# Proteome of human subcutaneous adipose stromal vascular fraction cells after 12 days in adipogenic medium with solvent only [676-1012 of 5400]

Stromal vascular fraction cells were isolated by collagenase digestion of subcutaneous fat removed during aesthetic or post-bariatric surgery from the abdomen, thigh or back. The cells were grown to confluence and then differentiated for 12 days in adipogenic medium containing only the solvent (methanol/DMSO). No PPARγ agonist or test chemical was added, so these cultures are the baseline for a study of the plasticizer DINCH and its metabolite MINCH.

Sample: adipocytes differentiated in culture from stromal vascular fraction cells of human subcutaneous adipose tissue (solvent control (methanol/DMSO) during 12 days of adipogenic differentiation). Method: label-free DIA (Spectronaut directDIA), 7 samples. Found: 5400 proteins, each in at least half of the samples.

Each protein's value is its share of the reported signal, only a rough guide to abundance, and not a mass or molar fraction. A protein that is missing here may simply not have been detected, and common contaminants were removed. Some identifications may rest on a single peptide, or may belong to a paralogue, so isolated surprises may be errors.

| rank | gene | accession | share (%) |
| --- | --- | --- | --- |
| 676 | ESD | P10768 | 0.026 |
| 677 | DBN1 | Q16643 | 0.026 |
| 678 | SRP9 | P49458 | 0.026 |
| 679 | PSMB6 | P28072 | 0.026 |
| 680 | ASPH | Q12797 | 0.025 |
| 681 | GET3 | O43681 | 0.025 |
| 682 | GNAS | P63092 | 0.025 |
| 683 | SRSF6 | Q13247 | 0.025 |
| 684 | LAMC1 | P11047 | 0.025 |
| 685 | EIF4H | Q15056 | 0.025 |
| 686 | RUVBL2 | Q9Y230 | 0.025 |
| 687 | SBDS | Q9Y3A5 | 0.025 |
| 688 | UBE2K | P61086 | 0.025 |
| 689 | SRM | P19623 | 0.025 |
| 690 | ATP6V1B2 | P21281 | 0.025 |
| 691 | DNM2 | P50570 | 0.025 |
| 692 | PDHA1 | P08559 | 0.025 |
| 693 | DNM1L | O00429 | 0.025 |
| 694 | CDC37 | Q16543 | 0.025 |
| 695 | LMOD1 | P29536 | 0.025 |
| 696 | GAA | P10253 | 0.025 |
| 697 | HSPA4 | P34932 | 0.025 |
| 698 | VCAN | P13611 | 0.025 |
| 699 | IMPDH2 | P12268 | 0.025 |
| 700 | SSR4 | P51571 | 0.025 |
| 701 | SNRPGP15 | A8MWD9 | 0.025 |
| 702 | PHB2 | Q99623 | 0.025 |
| 703 | ATP2B1 | P20020 | 0.024 |
| 704 | PTGES3 | Q15185 | 0.024 |
| 705 | KRT7 | P08729 | 0.024 |
| 706 | SRSF1 | Q07955 | 0.024 |
| 707 | BZW1 | Q7L1Q6 | 0.024 |
| 708 | CD44 | P16070 | 0.024 |
| 709 | SNX2 | O60749 | 0.024 |
| 710 | OAT | P04181 | 0.024 |
| 711 | ATP5F1D | P30049 | 0.024 |
| 712 | PSMD5 | Q16401 | 0.024 |
| 713 | COTL1 | Q14019 | 0.024 |
| 714 | GNA11 | P29992 | 0.024 |
| 715 | KARS1 | Q15046 | 0.024 |
| 716 | ANXA7 | P20073 | 0.024 |
| 717 | ALPL | P05186 | 0.024 |
| 718 | HNRNPA0 | Q13151 | 0.024 |
| 719 | COL18A1 | P39060 | 0.024 |
| 720 | AK3 | Q9UIJ7 | 0.024 |
| 721 | NAP1L4 | Q99733 | 0.024 |
| 722 | TFG | Q92734 | 0.024 |
| 723 | GNG12 | Q9UBI6 | 0.024 |
| 724 | CD36 | P16671 | 0.024 |
| 725 | CYFIP1 | Q7L576 | 0.024 |
| 726 | AP2A1 | O95782 | 0.024 |
| 727 | LAMB1 | P07942 | 0.024 |
| 728 | TMPO | P42166 | 0.024 |
| 729 | CCT5 | P48643 | 0.023 |
| 730 | PGK2 | P07205 | 0.023 |
| 731 | ARHGEF2 | Q92974 | 0.023 |
| 732 | SEC24D | O94855 | 0.023 |
| 733 | LDHAL6B | Q9BYZ2 | 0.023 |
| 734 | ATP6V1A | P38606 | 0.023 |
| 735 | RPS24 | P62847 | 0.023 |
| 736 | PA2G4 | Q9UQ80 | 0.023 |
| 737 | HNRNPF | P52597 | 0.023 |
| 738 | LRPPRC | P42704 | 0.023 |
| 739 | ELAVL1 | Q15717 | 0.023 |
| 740 | VAPA | Q9P0L0 | 0.023 |
| 741 | SAR1B | Q9Y6B6 | 0.023 |
| 742 | COX4I1 | P13073 | 0.023 |
| 743 | GNAI3 | P08754 | 0.023 |
| 744 | RPL32 | P62910 | 0.023 |
| 745 | RALB | P11234 | 0.023 |
| 746 | PPIC | P45877 | 0.023 |
| 747 | PFKM | P08237 | 0.023 |
| 748 | DDAH2 | O95865 | 0.023 |
| 749 | GDF10 | P55107 | 0.023 |
| 750 | UPF2 | Q9HAU5 | 0.023 |
| 751 | TLN2 | Q9Y4G6 | 0.023 |
| 752 | PABPC4 | Q13310 | 0.023 |
| 753 | DPP3 | Q9NY33 | 0.023 |
| 754 | PALM2AKAP2 | Q9Y2D5 | 0.023 |
| 755 | THBS2 | P35442 | 0.022 |
| 756 | ALDOC | P09972 | 0.022 |
| 757 | NUDC | Q9Y266 | 0.022 |
| 758 | PIK3R6 | Q5UE93 | 0.022 |
| 759 | NPEPPS | P55786 | 0.022 |
| 760 | PDLIM4 | P50479 | 0.022 |
| 761 | SOD1 | P00441 | 0.022 |
| 762 | SNTB2 | Q13425 | 0.022 |
| 763 | H3C1 | P68431 | 0.022 |
| 764 | MOGS | Q13724 | 0.022 |
| 765 | ATP5PO | P48047 | 0.022 |
| 766 | U2SURP | O15042 | 0.022 |
| 767 | MESD | Q14696 | 0.022 |
| 768 | GART | P22102 | 0.022 |
| 769 | CTSK | P43235 | 0.022 |
| 770 | NIBAN2 | Q96TA1 | 0.022 |
| 771 | DCTN3 | O75935 | 0.022 |
| 772 | EFNB1 | P98172 | 0.022 |
| 773 | RTN3 | O95197 | 0.022 |
| 774 | PSMC5 | P62195 | 0.022 |
| 775 | BAZ1B | Q9UIG0 | 0.022 |
| 776 | FBLIM1 | Q8WUP2 | 0.022 |
| 777 | NAPA | P54920 | 0.022 |
| 778 | ENAH | Q8N8S7 | 0.022 |
| 779 | BLVRA | P53004 | 0.022 |
| 780 | DPM1 | O60762 | 0.022 |
| 781 | MT-CO2 | P00403 | 0.021 |
| 782 | MYLK | Q15746 | 0.021 |
| 783 | AP3B1 | O00203 | 0.021 |
| 784 | PPP1CA | P62136 | 0.021 |
| 785 | SET | Q01105 | 0.021 |
| 786 | EIF6 | P56537 | 0.021 |
| 787 | ADAMTS14 | Q8WXS8 | 0.021 |
| 788 | GOT1 | P17174 | 0.021 |
| 789 | RAB10 | P61026 | 0.021 |
| 790 | DNM3 | Q9UQ16 | 0.021 |
| 791 | ALDH18A1 | P54886 | 0.021 |
| 792 | SRPRB | Q9Y5M8 | 0.021 |
| 793 | EHD1 | Q9H4M9 | 0.021 |
| 794 | TMEM33 | P57088 | 0.021 |
| 795 | COL4A1 | P02462 | 0.021 |
| 796 | VPS26A | O75436 | 0.021 |
| 797 | RAB1A | P62820 | 0.021 |
| 798 | VPS29 | Q9UBQ0 | 0.021 |
| 799 | DBI | P07108 | 0.021 |
| 800 | UFD1 | Q92890 | 0.021 |
| 801 | ITGB5 | P18084 | 0.021 |
| 802 | CNPY2 | Q9Y2B0 | 0.021 |
| 803 | PPA1 | Q15181 | 0.021 |
| 804 | MAPK3 | P27361 | 0.021 |
| 805 | GNB1 | P62873 | 0.021 |
| 806 | AK1 | P00568 | 0.021 |
| 807 | ALDH9A1 | P49189 | 0.021 |
| 808 | LARS1 | Q9P2J5 | 0.021 |
| 809 | SYNCRIP | O60506 | 0.021 |
| 810 | ACTR1B | P42025 | 0.021 |
| 811 | GLIPR2 | Q9H4G4 | 0.021 |
| 812 | MAT2A | P31153 | 0.021 |
| 813 | GNS | P15586 | 0.021 |
| 814 | EPB41L3 | Q9Y2J2 | 0.02 |
| 815 | RHOA | P61586 | 0.02 |
| 816 | ERO1A | Q96HE7 | 0.02 |
| 817 | RPL24 | P83731 | 0.02 |
| 818 | AK2 | P54819 | 0.02 |
| 819 | ALDH1B1 | P30837 | 0.02 |
| 820 | PSMC2 | P35998 | 0.02 |
| 821 | AKR1A1 | P14550 | 0.02 |
| 822 | CCN2 | P29279 | 0.02 |
| 823 | DYSF | O75923 | 0.02 |
| 824 | TUFM | P49411 | 0.02 |
| 825 | FKBP11 | Q9NYL4 | 0.02 |
| 826 | CPPED1 | Q9BRF8 | 0.02 |
| 827 | PSMC6 | P62333 | 0.02 |
| 828 | KLC1 | Q07866 | 0.02 |
| 829 | CCT6B | Q92526 | 0.02 |
| 830 | TXNL1 | O43396 | 0.02 |
| 831 | CLIP2 | Q9UDT6 | 0.02 |
| 832 | PSMD7 | P51665 | 0.02 |
| 833 | SLC3A2 | P08195 | 0.02 |
| 834 | RBBP4 | Q09028 | 0.02 |
| 835 | FHL3 | Q13643 | 0.02 |
| 836 | EIF3B | P55884 | 0.02 |
| 837 | RNPEP | Q9H4A4 | 0.02 |
| 838 | PLD3 | Q8IV08 | 0.02 |
| 839 | STX7 | O15400 | 0.02 |
| 840 | PSMB5 | P28074 | 0.02 |
| 841 | IMMT | Q16891 | 0.02 |
| 842 | CNP | P09543 | 0.02 |
| 843 | COMT | P21964 | 0.02 |
| 844 | PAFAH1B1 | P43034 | 0.02 |
| 845 | ACADVL | P49748 | 0.02 |
| 846 | FABP5 | Q01469 | 0.02 |
| 847 | PTPA | Q15257 | 0.019 |
| 848 | COL5A1 | P20908 | 0.019 |
| 849 | XPO1 | O14980 | 0.019 |
| 850 | SYPL1 | Q16563 | 0.019 |
| 851 | PGM3 | O95394 | 0.019 |
| 852 | XPNPEP1 | Q9NQW7 | 0.019 |
| 853 | REXO2 | Q9Y3B8 | 0.019 |
| 854 | RPLP1 | P05386 | 0.019 |
| 855 | IKBIP | Q70UQ0 | 0.019 |
| 856 | PTGIS | Q16647 | 0.019 |
| 857 | SPCS2 | Q15005 | 0.019 |
| 858 | COL5A2 | P05997 | 0.019 |
| 859 | MCTS1 | Q9ULC4 | 0.019 |
| 860 | PSMB7 | Q99436 | 0.019 |
| 861 | PNPLA8 | Q9NP80 | 0.019 |
| 862 | DDB1 | Q16531 | 0.019 |
| 863 | MAP2K2 | P36507 | 0.019 |
| 864 | ADRM1 | Q16186 | 0.019 |
| 865 | HSPG2 | P98160 | 0.019 |
| 866 | CAMK2D | Q13557 | 0.019 |
| 867 | SCCPDH | Q8NBX0 | 0.019 |
| 868 | GSS | P48637 | 0.019 |
| 869 | DYNLL1 | P63167 | 0.019 |
| 870 | DBNL | Q9UJU6 | 0.019 |
| 871 | GLUD1 | P00367 | 0.019 |
| 872 | USP14 | P54578 | 0.019 |
| 873 | PAICS | P22234 | 0.018 |
| 874 | IDH2 | P48735 | 0.018 |
| 875 | APEH | P13798 | 0.018 |
| 876 | DERL1 | Q9BUN8 | 0.018 |
| 877 | SEC61B | P60468 | 0.018 |
| 878 | MYDGF | Q969H8 | 0.018 |
| 879 | HNRNPDL | O14979 | 0.018 |
| 880 | MYG1 | Q9HB07 | 0.018 |
| 881 | SERPINB8 | P50452 | 0.018 |
| 882 | MCAM | P43121 | 0.018 |
| 883 | TOR1AIP1 | Q5JTV8 | 0.018 |
| 884 | PRKAR2A | P13861 | 0.018 |
| 885 | SPCS3 | P61009 | 0.018 |
| 886 | MACF1 | Q9UPN3 | 0.018 |
| 887 | PCYOX1 | Q9UHG3 | 0.018 |
| 888 | ATP5F1C | P36542 | 0.018 |
| 889 | PLPP3 | O14495 | 0.018 |
| 890 | DDX1 | Q92499 | 0.018 |
| 891 | LONP1 | P36776 | 0.018 |
| 892 | LANCL1 | O43813 | 0.018 |
| 893 | PML | P29590 | 0.018 |
| 894 | YAP1 | P46937 | 0.018 |
| 895 | UQCRC2 | P22695 | 0.018 |
| 896 | ACP1 | P24666 | 0.018 |
| 897 | NCLN | Q969V3 | 0.018 |
| 898 | MRC2 | Q9UBG0 | 0.018 |
| 899 | ARL8A | Q96BM9 | 0.018 |
| 900 | SCP2 | P22307 | 0.018 |
| 901 | LRPAP1 | P30533 | 0.018 |
| 902 | BAG2 | O95816 | 0.018 |
| 903 | HNMT | P50135 | 0.018 |
| 904 | FASN | P49327 | 0.018 |
| 905 | GLG1 | Q92896 | 0.018 |
| 906 | GSTK1 | Q9Y2Q3 | 0.018 |
| 907 | CORO1B | Q9BR76 | 0.018 |
| 908 | TARS3 | A2RTX5 | 0.018 |
| 909 | LAP3 | P28838 | 0.018 |
| 910 | OSTC | Q9NRP0 | 0.018 |
| 911 | DNAJA2 | O60884 | 0.018 |
| 912 | EIF3L | Q9Y262 | 0.018 |
| 913 | C3 | P01024 | 0.018 |
| 914 | GBA1 | P04062 | 0.018 |
| 915 | OXSR1 | O95747 | 0.018 |
| 916 | NDUFS1 | P28331 | 0.018 |
| 917 | TES | Q9UGI8 | 0.018 |
| 918 | BUB3 | O43684 | 0.018 |
| 919 | HARS1 | P12081 | 0.018 |
| 920 | DNPH1 | O43598 | 0.018 |
| 921 | OLA1 | Q9NTK5 | 0.018 |
| 922 | PEA15 | Q15121 | 0.018 |
| 923 | NEXN | Q0ZGT2 | 0.018 |
| 924 | TMEM167A | Q8TBQ9 | 0.017 |
| 925 | RPS17 | P08708 | 0.017 |
| 926 | HSD17B8 | Q92506 | 0.017 |
| 927 | SEC13 | P55735 | 0.017 |
| 928 | HP1BP3 | Q5SSJ5 | 0.017 |
| 929 | HMGB1 | P09429 | 0.017 |
| 930 | ETFB | P38117 | 0.017 |
| 931 | PSME2 | Q9UL46 | 0.017 |
| 932 | KHDRBS1 | Q07666 | 0.017 |
| 933 | PDCD5 | O14737 | 0.017 |
| 934 | SEPTIN8 | Q92599 | 0.017 |
| 935 | EEA1 | Q15075 | 0.017 |
| 936 | GSPT1 | P15170 | 0.017 |
| 937 | EPDR1 | Q9UM22 | 0.017 |
| 938 | SARNP | P82979 | 0.017 |
| 939 | AP1M1 | Q9BXS5 | 0.017 |
| 940 | AMPD2 | Q01433 | 0.017 |
| 941 | HSD17B4 | P51659 | 0.017 |
| 942 | SAMM50 | Q9Y512 | 0.017 |
| 943 | DLD | P09622 | 0.017 |
| 944 | EIF3J | O75822 | 0.017 |
| 945 | ACACA | Q13085 | 0.017 |
| 946 | SRSF3 | P84103 | 0.017 |
| 947 | AIMP1 | Q12904 | 0.017 |
| 948 | ATP2B4 | P23634 | 0.017 |
| 949 | IMPDH1 | P20839 | 0.017 |
| 950 | HEXA | P06865 | 0.017 |
| 951 | PYCARD | Q9ULZ3 | 0.017 |
| 952 | KANK2 | Q63ZY3 | 0.017 |
| 953 | YBX3 | P16989 | 0.017 |
| 954 | RANBP1 | P43487 | 0.017 |
| 955 | MAT2B | Q9NZL9 | 0.017 |
| 956 | FH | P07954 | 0.017 |
| 957 | TOM1 | O60784 | 0.017 |
| 958 | HLA-C | P10321 | 0.017 |
| 959 | RER1 | O15258 | 0.017 |
| 960 | DCTN2 | Q13561 | 0.017 |
| 961 | COL11A1 | P12107 | 0.017 |
| 962 | BCAT1 | P54687 | 0.017 |
| 963 | PSMD3 | O43242 | 0.017 |
| 964 | BZW2 | Q9Y6E2 | 0.017 |
| 965 | ATP6V1E1 | P36543 | 0.017 |
| 966 | MATR3 | P43243 | 0.016 |
| 967 | LRRC10B | A6NIK2 | 0.016 |
| 968 | SPAG9 | O60271 | 0.016 |
| 969 | UGGT1 | Q9NYU2 | 0.016 |
| 970 | TXNDC12 | O95881 | 0.016 |
| 971 | EPB41L2 | O43491 | 0.016 |
| 972 | CCAR2 | Q8N163 | 0.016 |
| 973 | AP1G1 | O43747 | 0.016 |
| 974 | LSM3 | P62310 | 0.016 |
| 975 | ITPA | Q9BY32 | 0.016 |
| 976 | GPX1 | P07203 | 0.016 |
| 977 | USP9X | Q93008 | 0.016 |
| 978 | BLMH | Q13867 | 0.016 |
| 979 | CHMP2A | O43633 | 0.016 |
| 980 | SNRPD2 | P62316 | 0.016 |
| 981 | SKP1 | P63208 | 0.016 |
| 982 | TMSB4X | P62328 | 0.016 |
| 983 | PFN2 | P35080 | 0.016 |
| 984 | NRP1 | O14786 | 0.016 |
| 985 | EIF4A3 | P38919 | 0.016 |
| 986 | DNPEP | Q9ULA0 | 0.016 |
| 987 | COX5A | P20674 | 0.016 |
| 988 | PSMB4 | P28070 | 0.016 |
| 989 | SSBP1 | Q04837 | 0.016 |
| 990 | NIBAN1 | Q9BZQ8 | 0.016 |
| 991 | CLTB | P09497 | 0.016 |
| 992 | EIF2S2 | P20042 | 0.016 |
| 993 | CAPZA2 | P47755 | 0.016 |
| 994 | CTNND1 | O60716 | 0.016 |
| 995 | AEBP1 | Q8IUX7 | 0.016 |
| 996 | NME1 | P15531 | 0.016 |
| 997 | SUMO3 | P55854 | 0.016 |
| 998 | ATP6V1G1 | O75348 | 0.016 |
| 999 | CD99 | P14209 | 0.016 |
| 1000 | CDIPT | O14735 | 0.016 |
| 1001 | SSB | P05455 | 0.016 |
| 1002 | SMC1A | Q14683 | 0.016 |
| 1003 | PDHB | P11177 | 0.016 |
| 1004 | CSDE1 | O75534 | 0.016 |
| 1005 | UQCRFS1 | P47985 | 0.016 |
| 1006 | PSMD11 | O00231 | 0.016 |
| 1007 | AHSA1 | O95433 | 0.016 |
| 1008 | UBE2I | P63279 | 0.016 |
| 1009 | SNRNP70 | P08621 | 0.016 |
| 1010 | ERGIC1 | Q969X5 | 0.016 |
| 1011 | TMEM258 | P61165 | 0.016 |
| 1012 | BOLA2 | Q9H3K6 | 0.016 |